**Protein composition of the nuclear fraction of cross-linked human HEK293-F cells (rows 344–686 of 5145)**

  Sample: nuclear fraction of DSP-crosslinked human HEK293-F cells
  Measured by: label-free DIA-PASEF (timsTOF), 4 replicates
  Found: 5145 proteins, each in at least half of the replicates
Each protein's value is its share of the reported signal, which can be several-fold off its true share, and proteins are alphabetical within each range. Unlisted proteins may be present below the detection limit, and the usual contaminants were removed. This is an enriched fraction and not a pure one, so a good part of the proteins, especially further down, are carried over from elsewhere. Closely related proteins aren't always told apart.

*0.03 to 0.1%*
RNA demethylase ALKBH5 (ALKBH5) [Q6P6C2]: known location: nucleus; RNA helicase aquarius (AQR) [O60306]: known location: nucleus and nucleoplasm; ATPase family AAA domain-containing protein 3A (ATAD3A) [Q9NVI7]: known location: mitochondrion; CD2 antigen cytoplasmic tail-binding protein 2 (CD2BP2) [O95400]: known location: cytoplasm and nucleus; Coilin (COIL) [P38432]: known location: nucleus and cajal body; Coronin-1C (CORO1C) [Q9ULV4]: known location: cell membrane and cell projection; Cleavage and polyadenylation specificity factor subunit 2 (CPSF2) [Q9P2I0]: known location: nucleus; Cleavage and polyadenylation specificity factor subunit 3 (CPSF3) [Q9UKF6]: known location: nucleus; Cleavage stimulation factor subunit 1 (CSTF1) [Q05048]: known location: nucleus; Spliceosome-associated protein CWC15 homolog (CWC15) [Q9P013]: known location: nucleus; DDB1- and CUL4-associated factor 7 (DCAF7) [P61962]: known location: cytoplasm and nucleus; ATP-dependent RNA helicase DDX1 (DDX1) [Q92499]: known location: nucleus and cytoplasm; ATP-dependent RNA helicase DDX39A (DDX39A) [O00148]: known location: nucleus and cytoplasm; ATP-dependent RNA helicase DDX42 (DDX42) [Q86XP3]: known location: cytoplasm and nucleus; ATP-dependent RNA helicase DHX30 (DHX30) [Q7L2E3]: known location: cytoplasm and mitochondrion; Elongation factor 1-alpha 1 (EEF1A1) [P68104]: known location: cytoplasm and nucleus; Elongation factor 1-delta (EEF1D) [P29692]: known location: nucleus; Elongation factor 2 (EEF2) [P13639]: known location: cytoplasm and nucleus; Eukaryotic translation initiation factor 6 (EIF6) [P56537]: known location: cytoplasm and nucleus; FAU ubiquitin like and ribosomal protein S30 fusion (FAU) [E9PR30]; Pre-mRNA 3'-end-processing factor FIP1 (FIP1L1) [Q6UN15]: known location: nucleus; Filamin-B (FLNB) [O75369]: known location: cytoplasm and cell cortex; H/ACA ribonucleoprotein complex subunit 1 (GAR1) [Q9NY12]: known location: nucleus and nucleolus.
Guanine nucleotide-binding protein G(i) subunit alpha-3 (GNAI3) [P08754]: known location: cytoplasm and cell membrane; Golgin subfamily B member 1 (GOLGB1) [Q14789]: known location: Golgi; GTP-binding protein 4 (GTPBP4) [Q9BZE4]: known location: nucleus and nucleolus; Histone H1.0 (H1-0) [P07305]: known location: nucleus and chromosome; Histone H2B type 2-K1 (H2BK1) [A0A2R8Y619]: known location: chromosome and nucleus; High mobility group protein HMG-I/HMG-Y (HMGA1) [P17096]: known location: nucleus and chromosome; High mobility group protein B1 (HMGB1) [P09429]: known location: nucleus and chromosome; Heterochromatin protein 1-binding protein 3 (HP1BP3) [Q5SSJ5]: known location: nucleus and chromosome; U6 snRNA-associated Sm-like protein LSm8 (LSM8) [O95777]: known location: nucleus; Luc7-like protein 3 (LUC7L3) [O95232]: known location: nucleus; Mitotic spindle assembly checkpoint protein MAD1 (MAD1L1) [Q9Y6D9]: known location: nucleus and chromosome; Muscleblind-like protein 1 (MBNL1) [Q9NR56]: known location: nucleus and cytoplasm; Multiple myeloma tumor-associated protein 2 (MMTAG2) [Q9BU76]; Myelin expression factor 2 (MYEF2) [A0A0A0MR39]; Myosin-10 (MYH10) [P35580]: known location: cell projection and lamellipodium; NADH dehydrogenase [ubiquinone] 1 beta subcomplex subunit 9 (NDUFB9) [Q9Y6M9]: known location: mitochondrion; Nestin (NES) [P48681]; Nucleoside diphosphate kinase B (NME2) [P22392]: known location: cytoplasm and cell projection; 28S rRNA (cytosine(4447)-C(5))-methyltransferase (NOP2) [P46087]: known location: nucleus and nucleolus; Nuclear pore complex protein Nup107 (NUP107) [P57740]: known location: nucleus and nuclear pore complex; Nuclear pore complex protein Nup155 (NUP155) [O75694]: known location: nucleus and nuclear pore complex; DNA-directed RNA polymerase subunit (POLR2A) [A0AAG2TJB2]; DNA-directed RNA polymerases I, II, and III subunit RPABC1 (POLR2E) [P19388]: known location: nucleus and nucleolus.
Peptidyl-prolyl cis-trans isomerase G (PPIG) [Q13427]: known location: nucleus; Peptidyl-prolyl cis-trans isomerase-like 1 (PPIL1) [Q9Y3C6]: known location: nucleus; Serine/threonine-protein phosphatase PP1-gamma catalytic subunit (PPP1CC) [P36873]: known location: cytoplasm and nucleus; U4/U6 small nuclear ribonucleoprotein Prp3 (PRPF3) [O43395]: known location: nucleus; U4/U6 small nuclear ribonucleoprotein Prp31 (PRPF31) [Q8WWY3]: known location: nucleus and cajal body; Pre-mRNA-splicing factor 38A (PRPF38A) [Q8NAV1]: known location: nucleus; PC4 and SFRS1-interacting protein (PSIP1) [O75475]: known location: nucleus; Proteasome subunit beta type-6 (PSMB6) [P28072]: known location: cytoplasm and nucleus; Proteasome activator complex subunit 3 (PSME3) [P61289]: known location: nucleus and cytoplasm; KH domain-containing RNA-binding protein QKI (QKI) [Q96PU8]: known location: nucleus and cytoplasm; RNA-binding protein 10 (RBM10) [P98175]: known location: nucleus; RNA-binding protein 12 (RBM12) [Q9NTZ6]: known location: nucleus; Splicing factor 45 (RBM17) [Q96I25]: known location: nucleus; RNA-binding protein 25 (RBM25) [P49756]: known location: nucleus and cytoplasm; RNA-binding protein 8A (RBM8A) [Q9Y5S9]: known location: nucleus and cytoplasm; Telomere-associated protein RIF1 (RIF1) [Q5UIP0]: known location: nucleus and chromosome; Large ribosomal subunit protein uL1 (RPL10A) [P62906]: known location: cytoplasm; Large ribosomal subunit protein eL21 (RPL21) [P46778]: known location: cytoplasm and cytosol; Large ribosomal subunit protein eL27 (RPL27) [P61353]: known location: cytoplasm and cytosol; Large ribosomal subunit protein uL29 (RPL35) [P42766]: known location: cytoplasm; Large ribosomal subunit protein eL33 (RPL35A) [P18077]: known location: cytoplasm; Large ribosomal subunit protein eL36 (RPL36) [Q9Y3U8]: known location: cytoplasm and cytosol; Regulation of nuclear pre-mRNA domain-containing protein 1A (RPRD1A) [Q96P16]: known location: nucleus.
Regulation of nuclear pre-mRNA domain-containing protein 1B (RPRD1B) [Q9NQG5]: known location: nucleus; Small ribosomal subunit protein eS12 (RPS12) [P25398]: known location: cytoplasm and nucleus; Small ribosomal subunit protein eS19 (RPS19) [P39019]: known location: cytoplasm and nucleus; Small ribosomal subunit protein uS5 (RPS2) [P15880]: known location: cytoplasm and nucleus; Small ribosomal subunit protein uS10 (RPS20) [P60866]: known location: cytoplasm; Small ribosomal subunit protein eS21 (RPS21) [P63220]: known location: cytoplasm and cytosol; Small ribosomal subunit protein uS12 (RPS23) [P62266]: known location: cytoplasm and cytosol; Small ribosomal subunit protein eS27 (RPS27) [P42677]: known location: cytoplasm and nucleus; Small ribosomal subunit protein eS28 (RPS28) [P62857]: known location: cytoplasm and cytosol; Small ribosomal subunit protein uS14 (RPS29) [P62273]: known location: cytoplasm and cytosol; Small ribosomal subunit protein eS6 (RPS6) [P62753]: known location: cytoplasm and nucleus; SR-related and CTD-associated factor 8 (SCAF8) [Q9UPN6]: known location: nucleus; Protein SEC13 homolog (SEC13) [P55735]: known location: cytoplasmic vesicle and copii-coated vesicle membrane; Splicing factor 1 (SF1) [H7C561]; SWI/SNF-related matrix-associated actin-dependent regulator of chromatin subfamily A member 4 (SMARCA4) [P51532]: known location: nucleus; SWI/SNF-related matrix-associated actin-dependent regulator of chromatin subfamily B member 1 (SMARCB1) [Q12824]: known location: nucleus; U2 small nuclear ribonucleoprotein B'' (SNRPB2) [P08579]: known location: nucleus; U1 small nuclear ribonucleoprotein C (SNRPC) [P09234]: known location: nucleus; SNW domain-containing protein 1 (SNW1) [Q13573]: known location: nucleus; Spectrin alpha chain, non-erythrocytic 1 (SPTAN1) [A0A994J6W3]; Double-stranded RNA-binding protein Staufen homolog 1 (STAU1) [O95793]: known location: cytoplasm and rough endoplasmic reticulum; Activated RNA polymerase II transcriptional coactivator p15 (SUB1) [P53999]: known location: nucleus; Small ubiquitin-related modifier 1 (SUMO1) [P63165]: known location: nucleus and cytoplasm.
Transcription elongation factor SPT6 (SUPT6H) [Q7KZ85]: known location: nucleus; Transgelin-2 (TAGLN2) [P37802]; Transcription elongation regulator 1 (TCERG1) [A0A7P0T8N8]; Transcription factor A, mitochondrial (TFAM) [Q00059]: known location: mitochondrion; THO complex subunit 2 (THOC2) [Q8NI27]: known location: nucleus and cytoplasm; Transportin-1 (TNPO1) [Q92973]: known location: cytoplasm and nucleus; Mitochondrial import receptor subunit TOM40 homolog (TOMM40) [O96008]: known location: mitochondrion; DNA topoisomerase 2-beta (TOP2B) [Q02880]: known location: nucleus and nucleolus; Triosephosphate isomerase (TPI1) [P60174]: known location: cytoplasm; Thioredoxin (TXN) [P10599]: known location: nucleus and cytoplasm; Ubiquitin-like modifier-activating enzyme 1 (UBA1) [P22314]: known location: cytoplasm and mitochondrion; Ubiquitin domain-containing protein UBFD1 (UBFD1) [O14562]; Ubiquitin carboxyl-terminal hydrolase 39 (USP39) [Q53GS9]: known location: nucleus; WD repeat-containing protein 5 (WDR5) [P61964]: known location: nucleus; WD repeat-containing protein 82 (WDR82) [Q6UXN9]: known location: nucleus and chromosome; Exportin-1 (XPO1) [O14980]: known location: cytoplasm and nucleus; 5'-3' exoribonuclease 2 (XRN2) [Q9H0D6]: known location: nucleus and nucleolus; Y-box-binding protein 1 (YBX1) [P67809]: known location: cytoplasm and nucleus; 14-3-3 protein zeta/delta (YWHAZ) [P63104]: known location: cytoplasm and melanosome; Zinc finger MYM-type protein 4 (ZMYM4) [Q5VZL5]; Zinc finger protein 503 (ZNF503) [Q96F45]: known location: nucleus; Zinc finger protein 638 (ZNF638) [Q14966]: known location: nucleus.

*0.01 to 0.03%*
Aladin (AAAS) [Q9NRG9]: known location: nucleus and nuclear pore complex; Alpha-actinin-1 (ACTN1) [P12814]: known location: cytoplasm and cytoskeleton; Actin-related protein 2 (ACTR2) [P61160]: known location: cytoplasm and cytoskeleton; Adenosylhomocysteinase (AHCY) [P23526]: known location: cytoplasm and melanosome; Delta-1-pyrroline-5-carboxylate synthase (ALDH18A1) [P54886]: known location: mitochondrion; Rabankyrin-5 (ANKFY1) [Q9P2R3]: known location: cytoplasm and endosome membrane; AP-2 complex subunit alpha-1 (AP2A1) [O95782]: known location: cell membrane and membrane; AP complex subunit sigma (AP2S1) [M0QYZ2]; DNA repair nuclease/redox regulator APEX1 (APEX1) [P27695]: known location: nucleus and nucleolus; Coatomer subunit delta (ARCN1) [P48444]: known location: cytoplasm and Golgi; Arginine and glutamate-rich protein 1 (ARGLU1) [Q9NWB6]: known location: nucleus and chromosome; Actin-related protein 2/3 complex subunit 4 (ARPC4) [P59998]: known location: cytoplasm and cytoskeleton; Cyclic AMP-dependent transcription factor ATF-7 (ATF7) [P17544]: known location: nucleus and nucleoplasm; Tyrosine-protein kinase BAZ1B (BAZ1B) [Q9UIG0]: known location: nucleus; Bromodomain-containing protein 2 (BRD2) [P25440]: known location: nucleus and chromosome; Ribosome biogenesis protein BRX1 homolog (BRIX1) [Q8TDN6]: known location: nucleus and nucleolus; Complement component 1 Q subcomponent-binding protein, mitochondrial (C1QBP) [Q07021]: known location: mitochondrion and nucleus; Histone-arginine methyltransferase CARM1 (CARM1) [Q86X55]: known location: nucleus and cytoplasm; Cell division cycle and apoptosis regulator protein 1 (CCAR1) [Q8IX12]: known location: cytoplasm and perinuclear region; T-complex protein 1 subunit beta (CCT2) [P78371]: known location: cytoplasm; T-complex protein 1 subunit gamma (CCT3) [P49368]: known location: cytoplasm; T-complex protein 1 subunit theta (CCT8) [P50990]: known location: cytoplasm and cytoskeleton; Parafibromin (CDC73) [Q6P1J9]: known location: nucleus.
Cyclin-dependent kinase 11B (CDK11B) [P21127]: known location: cytoplasm and nucleus; CUGBP Elav-like family member 1 (CELF1) [Q92879]: known location: nucleus and cytoplasm; CUGBP Elav-like family member 2 (CELF2) [O95319]: known location: nucleus and cytoplasm; Chromosome alignment-maintaining phosphoprotein 1 (CHAMP1) [Q96JM3]: known location: nucleus and chromosome; MICOS complex subunit MIC19 (CHCHD3) [Q9NX63]: known location: mitochondrion and cytoplasm; Cytoskeleton-associated protein 4 (CKAP4) [Q07065]: known location: endoplasmic reticulum and cell membrane; Creatine kinase B-type (CKB) [P12277]: known location: cytoplasm and cytosol; Chloride intracellular channel protein 1 (CLIC1) [O00299]: known location: nucleus and cytoplasm; Coatomer subunit alpha (COPA) [P53621]: known location: cytoplasm and Golgi; Coatomer subunit beta (COPB1) [P53618]: known location: cytoplasm and Golgi; Coatomer subunit beta' (COPB2) [P35606]: known location: cytoplasm and cytosol; Cytochrome c oxidase subunit 6B1 (COX6B1) [P14854]: known location: mitochondrion; Crooked neck-like protein 1 (CRNKL1) [Q9BZJ0]: known location: nucleus; Exportin-2 (CSE1L) [P55060]: known location: cytoplasm and nucleus; C-terminal-binding protein 2 (CTBP2) [P56545]: known location: nucleus and synapse; Dolichyl-diphosphooligosaccharide--protein glycosyltransferase 48 kDa subunit (DDOST) [P39656]: known location: endoplasmic reticulum; ATP-dependent RNA helicase DDX18 (DDX18) [Q9NVP1]: known location: nucleus and nucleolus; Probable ATP-dependent RNA helicase DDX41 (DDX41) [Q9UJV9]: known location: nucleus and cytoplasm; Probable ATP-dependent RNA helicase DDX47 (DDX47) [Q9H0S4]: known location: nucleus and nucleolus; ATP-dependent RNA helicase DDX50 (DDX50) [Q9BQ39]: known location: nucleus and nucleolus; Exosome complex exonuclease RRP44 (DIS3) [Q9Y2L1]: known location: cytoplasm and nucleus; H/ACA ribonucleoprotein complex subunit DKC1 (DKC1) [O60832]: known location: nucleus and nucleolus; DnaJ homolog subfamily C member 8 (DNAJC8) [O75937]: known location: nucleus.
Dynein light chain 1, cytoplasmic (DYNLL1) [P63167]: known location: cytoplasm and cytoskeleton; Probable rRNA-processing protein EBP2 (EBNA1BP2) [Q99848]: known location: nucleus and nucleolus; Emerin (EMD) [P50402]: known location: nucleus; Erlin-2 (ERLIN2) [O94905]: known location: endoplasmic reticulum; Exosome complex component RRP4 (EXOSC2) [Q13868]: known location: cytoplasm and nucleus; Exosome complex component RRP41 (EXOSC4) [Q9NPD3]: known location: cytoplasm and nucleus; Exosome complex component RRP46 (EXOSC5) [Q9NQT4]: known location: nucleus and nucleolus; Exosome complex component RRP45 (EXOSC9) [Q06265]: known location: cytoplasm and nucleus; Four and a half LIM domains protein 1 (FHL1) [Q5JXI8]; Peptidyl-prolyl cis-trans isomerase FKBP1A (FKBP1A) [P62942]: known location: cytoplasm and cytosol; pre-rRNA 2'-O-ribose RNA methyltransferase FTSJ3 (FTSJ3) [Q8IY81]: known location: nucleus and nucleolus; Transcriptional repressor p66-alpha (GATAD2A) [Q86YP4]: known location: nucleus and chromosome; Transcriptional repressor p66-beta (GATAD2B) [Q8WXI9]: known location: nucleus and chromosome; GMP synthase [glutamine-hydrolyzing] (GMPS) [P49915]: known location: cytoplasm and cytosol; Guanine nucleotide-binding protein G(I)/G(S)/G(T) subunit beta-2 (GNB2) [P62879]: known location: cytoplasm and perinuclear region; Guanine nucleotide-binding protein-like 3 (GNL3) [Q9BVP2]: known location: nucleus and nucleolus; Progranulin (GRN) [P28799]: known location: secreted and lysosome; General transcription factor IIF subunit 1 (GTF2F1) [P35269]: known location: nucleus; General transcription factor 3C polypeptide 1 (GTF3C1) [Q12789]: known location: nucleus; General transcription factor 3C polypeptide 2 (GTF3C2) [Q8WUA4]: known location: nucleus; General transcription factor 3C polypeptide 3 (GTF3C3) [Q9Y5Q9]: known location: nucleus; General transcription factor 3C polypeptide 4 (GTF3C4) [Q9UKN8]: known location: nucleus; Cytoplasmic polyadenylation element-binding protein 1 (H3BNC9).
Histone acetyltransferase type B catalytic subunit (HAT1) [A0AAG2UVM1]; Vigilin (HDLBP) [Q00341]: known location: cytoplasm and nucleus; Helicase-like transcription factor (HLTF) [Q14527]: known location: cytoplasm and nucleus; Non-histone chromosomal protein HMG-14 (HMGN1) [P05114]: known location: nucleus and cytoplasm; Heat shock 70 kDa protein 4 (HSPA4) [P34932]: known location: cytoplasm; 60 kDa heat shock protein, mitochondrial (HSPD1) [P10809]: known location: mitochondrion; Insulin-like growth factor 2 mRNA-binding protein 3 (IGF2BP3) [O00425]: known location: nucleus and cytoplasm; Integrin-linked kinase-associated serine/threonine phosphatase 2C (ILKAP) [Q9H0C8]: known location: cytoplasm; Interferon regulatory factor 2-binding protein 2 (IRF2BP2) [Q7Z5L9]: known location: cytoplasm and nucleus; Pre-mRNA-splicing factor ISY1 homolog (ISY1) [Q9ULR0]: known location: nucleus; Lysine-specific histone demethylase 1A (KDM1A) [O60341]: known location: nucleus and chromosome; Lysine-specific demethylase 3B (KDM3B) [Q7LBC6]: known location: nucleus; Importin subunit alpha-5 (KPNA1) [P52294]: known location: cytoplasm and nucleus; Ribosomal biogenesis protein LAS1L (LAS1L) [Q9Y4W2]: known location: nucleus and nucleolus; L-lactate dehydrogenase A chain (LDHA) [P00338]: known location: cytoplasm; L-lactate dehydrogenase B chain (LDHB) [P07195]: known location: cytoplasm and mitochondrion; Lymphoid enhancer-binding factor 1 (LEF1) [Q9UJU2]: known location: nucleus; DNA ligase 3 (LIG3) [P49916]: known location: mitochondrion and nucleus; LIM domain and actin-binding protein 1 (LIMA1) [Q9UHB6]: known location: cytoplasm and cell junction; Core histone macro-H2A.2 (MACROH2A2) [Q9P0M6]: known location: nucleus and chromosome; Methyl-CpG-binding domain protein 3 (MBD3) [O95983]: known location: nucleus and chromosome; Midasin (MDN1) [Q9NU22]: known location: nucleus and nucleolus; Microfibrillar-associated protein 1 (MFAP1) [P55081]: known location: nucleus.
Macrophage migration inhibitory factor (MIF) [P14174]: known location: secreted and cytoplasm; Double-strand break repair protein MRE11 (MRE11) [P49959]: known location: nucleus and chromosome; DNA mismatch repair protein Msh2 (MSH2) [P43246]: known location: nucleus and chromosome; DNA mismatch repair protein Msh6 (MSH6) [P52701]: known location: nucleus and chromosome; Mitochondrial carrier homolog 2 (MTCH2) [Q9Y6C9]: known location: mitochondrion; Exosome RNA helicase MTR4 (MTREX) [P42285]: known location: nucleus and nucleoplasm; Myb-binding protein 1A (MYBBP1A) [Q9BQG0]: known location: cytoplasm and nucleus; Myosin light polypeptide 6 (MYL6) [P60660]; Nascent polypeptide-associated complex subunit alpha, muscle-specific form (NACA) [E9PAV3]: known location: cytoplasm and nucleus; Nucleosome assembly protein 1-like 1 (NAP1L1) [P55209]: known location: nucleus and melanosome; RNA cytidine acetyltransferase (NAT10) [Q9H0A0]: known location: nucleus and nucleolus; Nuclear cap-binding protein subunit 1 (NCBP1) [Q09161]: known location: nucleus and cytoplasm; Nuclear cap-binding protein subunit 2 (NCBP2) [P52298]: known location: nucleus and cytoplasm; Nuclear receptor coactivator 5 (NCOA5) [Q9HCD5]: known location: nucleus; NADH dehydrogenase [ubiquinone] 1 alpha subcomplex subunit 13 (NDUFA13) [Q9P0J0]: known location: mitochondrion and nucleus; NADH dehydrogenase [ubiquinone] 1 beta subcomplex subunit 4 (NDUFB4) [O95168]: known location: mitochondrion; Negative elongation factor C/D (NELFCD) [Q8IXH7]: known location: nucleus; H/ACA ribonucleoprotein complex subunit 2 (NHP2) [Q9NX24]: known location: nucleus and nucleolus; Nucleolar and coiled-body phosphoprotein 1 (NOLC1) [Q14978]: known location: nucleus and nucleolus; RNA-binding protein Nova-1 (NOVA1) [P51513]: known location: nucleus; Nuclear pore complex protein Nup133 (NUP133) [Q8WUM0]: known location: nucleus and nuclear pore complex; Nuclear pore complex protein Nup153 (NUP153) [P49790]: known location: nucleus and nuclear pore complex; Nuclear pore complex protein Nup205 (NUP205) [Q92621]: known location: nucleus and nuclear pore complex.
Nucleoporin NUP35 (NUP35) [Q8NFH5]: known location: nucleus and nuclear pore complex; Nucleoporin Nup43 (NUP43) [Q8NFH3]: known location: chromosome and centromere; Nucleoporin p54 (NUP54) [Q7Z3B4]: known location: nucleus and nuclear pore complex; Nuclear pore complex protein Nup98-Nup96 (NUP98) [P52948]: known location: nucleus and nuclear pore complex; Oligosaccharyltransferase complex subunit OSTC (OSTC) [Q9NRP0]: known location: endoplasmic reticulum and membrane; Polyadenylate-binding protein 1 (PABPC1) [P11940]: known location: cytoplasm and stress granule; Polyadenylate-binding protein (PABPC4) [A0A7I2V598]; Sister chromatid cohesion protein PDS5 homolog A (PDS5A) [Q29RF7]: known location: nucleus; Pescadillo homolog (PES1) [O00541]: known location: nucleus and nucleolus; Profilin-1 (PFN1) [P07737]: known location: cytoplasm and cytoskeleton; Profilin (PFN2) [G5E9Q6]; Serine/threonine-protein phosphatase PGAM5, mitochondrial (PGAM5) [Q96HS1]: known location: mitochondrion; PHD finger protein 14 (PHF14) [O94880]: known location: nucleus and chromosome; Pyruvate kinase PKM (PKM) [P14618]: known location: cytoplasm and nucleus; Pleiotropic regulator 1 (PLRG1) [O43660]: known location: nucleus; Pogo transposable element with ZNF domain (POGZ) [Q7Z3K3]: known location: nucleus and chromosome; DNA polymerase delta catalytic subunit (POLD1) [P28340]: known location: nucleus; DNA polymerase epsilon subunit 3 (POLE3) [Q9NRF9]: known location: nucleus; DNA-directed RNA polymerase II subunit RPB2 (POLR2B) [P30876]: known location: nucleus; Peptidyl-prolyl cis-trans isomerase E (PPIE) [Q9UNP9]: known location: nucleus; Peptidyl-prolyl cis-trans isomerase-like 4 (PPIL4) [Q8WUA2]: known location: nucleus; Serine/threonine-protein phosphatase PP1-beta catalytic subunit (PPP1CB) [P62140]: known location: cytoplasm and nucleus; Polyglutamine-binding protein 1 (PQBP1) [O60828]: known location: nucleus and cytoplasmic granule.
Peroxiredoxin-2 (PRDX2) [P32119]: known location: cytoplasm; Peroxiredoxin-6 (PRDX6) [P30041]: known location: cytoplasm and lysosome; U4/U6 small nuclear ribonucleoprotein Prp4 (PRPF4) [O43172]: known location: nucleus; Proteasome subunit alpha type-3 (PSMA3) [P25788]: known location: cytoplasm and nucleus; Proteasome subunit alpha type-4 (PSMA4) [P25789]: known location: cytoplasm and nucleus; Proteasome subunit alpha type-6 (PSMA6) [P60900]: known location: cytoplasm and nucleus; Proteasome subunit alpha type-7 (PSMA7) [O14818]: known location: cytoplasm and nucleus; Proteasome subunit beta type-2 (PSMB2) [P49721]: known location: cytoplasm and nucleus; Proteasome subunit beta type-4 (PSMB4) [P28070]: known location: cytoplasm and nucleus; Polypyrimidine tract-binding protein 2 (PTBP2) [Q9UKA9]: known location: nucleus; Periodic tryptophan protein 2 homolog (PWP2) [Q15269]: known location: nucleus and nucleolus; Pyrroline-5-carboxylate reductase 2 (PYCR2) [Q96C36]: known location: cytoplasm and mitochondrion; Ras-related protein Rab-10 (RAB10) [P61026]: known location: cytoplasmic vesicle membrane and Golgi; Double-strand-break repair protein rad21 homolog (RAD21) [O60216]: known location: nucleus and chromosome; DNA repair protein RAD50 (RAD50) [Q92878]: known location: nucleus and chromosome; mRNA export factor RAE1 (RAE1) [P78406]: known location: cytoplasm and nucleus; Ran-specific GTPase-activating protein (RANBP1) [F6WQW2]; E3 SUMO-protein ligase RanBP2 (RANBP2) [P49792]: known location: nucleus and nuclear pore complex; Retinoblastoma-binding protein 5 (RBBP5) [Q15291]: known location: nucleus; RNA binding protein fox-1 homolog 2 (RBFOX2) [A0A8Q3WKT3]; RNA-binding protein 15 (RBM15) [Q96T37]: known location: nucleus and nucleoplasm; Pre-mRNA-splicing factor RBM22 (RBM22) [Q9NW64]: known location: nucleus and cytoplasm; RNA-binding protein 26 (RBM26) [A0A087X0H9].
REST corepressor 1 (RCOR1) [Q9UKL0]: known location: nucleus; Replication factor C subunit 2 (RFC2) [P35250]: known location: nucleus; Replication factor C subunit 4 (RFC4) [P35249]: known location: nucleus; Replication factor C subunit 5 (RFC5) [P40937]: known location: nucleus; E3 ubiquitin-protein ligase RING2 (RNF2) [Q99496]: known location: nucleus and cytoplasm; E3 ubiquitin-protein ligase BRE1A (RNF20) [Q5VTR2]: known location: nucleus; Replication protein A 70 kDa DNA-binding subunit (RPA1) [P27694]: known location: nucleus and pml body; Replication protein A 32 kDa subunit (RPA2) [P15927]: known location: nucleus and pml body; Large ribosomal subunit protein uL22 (RPL17) [P18621]: known location: cytoplasm; Large ribosomal subunit protein eL20 (RPL18A) [Q02543]: known location: cytoplasm; Large ribosomal subunit protein uL24 (RPL26) [P61254]: known location: cytoplasm; Large ribosomal subunit protein eL28 (RPL28) [P46779]: known location: cytoplasm; Large ribosomal subunit protein eL32 (RPL32) [P62910]: known location: cytoplasm; Ribosomal protein uL30-like (RPL7L1) [Q6DKI1]; Large ribosomal subunit protein uL2 (RPL8) [P62917]: known location: cytoplasm; Dolichyl-diphosphooligosaccharide--protein glycosyltransferase subunit 1 (RPN1) [P04843]: known location: endoplasmic reticulum and melanosome; Dolichyl-diphosphooligosaccharide--protein glycosyltransferase subunit 2 (RPN2) [P04844]: known location: endoplasmic reticulum; Small ribosomal subunit protein eS24 (RPS24) [P62847]: known location: cytoplasm and nucleus; Small ribosomal subunit protein eS26 (RPS26) [P62854]: known location: cytoplasm and cytosol; Arginine/serine-rich coiled-coil protein 2 (RSRC2) [Q7L4I2]; Sorting and assembly machinery component 50 homolog (SAMM50) [Q9Y512]: known location: mitochondrion and cytoplasm; Histone deacetylase complex subunit SAP18 (SAP18) [O00422]: known location: nucleus and cytoplasm; Protein SCAF11 (SCAF11) [Q99590]: known location: nucleus.
Sex comb on midleg-like protein 2 (SCML2) [Q9UQR0]: known location: nucleus; Protein transport protein Sec23A (SEC23A) [Q15436]: known location: cytoplasmic vesicle and copii-coated vesicle membrane; Protein transport protein Sec31A (SEC31A) [O94979]: known location: cytoplasm and cytoplasmic vesicle; Sentrin-specific protease 3 (SENP3) [Q9H4L4]: known location: nucleus and nucleolus; Septin-11 (SEPTIN11) [Q9NVA2]: known location: cytoplasm and cytoskeleton; Septin-2 (SEPTIN2) [Q15019]: known location: cytoplasm and cytoskeleton; Septin-7 (SEPTIN7) [Q16181]: known location: cytoplasm and chromosome; Septin-9 (SEPTIN9) [Q9UHD8]: known location: cytoplasm and cytoskeleton; Paired amphipathic helix protein Sin3a (SIN3A) [Q96ST3]: known location: nucleus and nucleolus; Superkiller complex protein 8 (SKIC8) [Q9GZS3]: known location: nucleus and cytoplasm; ADP/ATP translocase 2 (SLC25A5) [P05141]: known location: mitochondrion and membrane; SWI/SNF complex subunit SMARCC2 (SMARCC2) [Q8TAQ2]: known location: nucleus; SWI/SNF-related matrix-associated actin-dependent regulator of chromatin subfamily E member 1 (SMARCE1) [Q969G3]: known location: nucleus; Structural maintenance of chromosomes protein 4 (SMC4) [Q9NTJ3]: known location: nucleus and cytoplasm; U4/U6.U5 small nuclear ribonucleoprotein 27 kDa protein (SNRNP27) [Q8WVK2]: known location: nucleus; Splicing regulatory glutamine/lysine-rich protein 1 (SREK1) [Q8WXA9]: known location: nucleus; Spermidine synthase (SRM) [P19623]; Single-stranded DNA-binding protein, mitochondrial (SSBP1) [Q04837]: known location: mitochondrion; Cohesin subunit SA-2 (STAG2) [Q8N3U4]: known location: nucleus and chromosome; Stress-induced-phosphoprotein 1 (STIP1) [P31948]: known location: cytoplasm and nucleus; Stomatin-like protein 2, mitochondrial (STOML2) [Q9UJZ1]: known location: cell membrane and mitochondrion; SURP and G-patch domain-containing protein 2 (SUGP2) [Q8IX01]: known location: nucleus; Transcription elongation factor SPT4 (SUPT4H1) [P63272]: known location: nucleus.
Transcription elongation factor SPT5 (SUPT5H) [O00267]: known location: nucleus; Transducin beta-like protein 3 (TBL3) [Q12788]: known location: nucleus and nucleolus; Testis-expressed protein 10 (TEX10) [Q9NXF1]: known location: nucleus and nucleoplasm; Transducin-like enhancer protein 4 (TLE4) [Q04727]: known location: nucleus; TP53-binding protein 1 (TP53BP1) [Q12888]: known location: nucleus and chromosome; Tubulin beta-4A chain (TUBB4A) [P04350]: known location: cytoplasm and cytoskeleton; Ubiquitin-like protein 5 (UBL5) [Q9BZL1]: known location: cytoplasm and nucleus; Nucleolar transcription factor 1 (UBTF) [E9PKP7]; E3 ubiquitin-protein ligase UHRF1 (UHRF1) [Q96T88]: known location: nucleus; Cytochrome b-c1 complex subunit 1, mitochondrial (UQCRC1) [P31930]: known location: mitochondrion; Cytochrome b-c1 complex subunit 2, mitochondrial (UQCRC2) [P22695]: known location: mitochondrion; U3 small nucleolar RNA-associated protein 18 homolog (UTP18) [Q9Y5J1]: known location: nucleus and nucleolus; Transitional endoplasmic reticulum ATPase (VCP) [P55072]: known location: cytoplasm and cytosol; WD repeat-containing protein 3 (WDR3) [Q9UNX4]: known location: nucleus and nucleolus; WD repeat-containing protein 36 (WDR36) [Q8NI36]: known location: nucleus and nucleolus; Pre-mRNA-splicing regulator WTAP (WTAP) [Q15007]: known location: nucleus and nucleoplasm; 14-3-3 protein gamma (YWHAG) [P61981]: known location: cytoplasm and cytosol; 14-3-3 protein theta (YWHAQ) [P27348]: known location: cytoplasm; Zinc finger CCCH domain-containing protein 11A (ZC3H11A) [O75152]: known location: nucleus; Zinc finger CCCH domain-containing protein 14 (ZC3H14) [Q6PJT7]: known location: nucleus and cytoplasm; Zinc finger CCCH-type containing, antiviral 1 (ZC3HAV1) [C9J6P4]; Zinc finger RNA-binding protein (ZFR) [Q96KR1]: known location: nucleus and cytoplasm.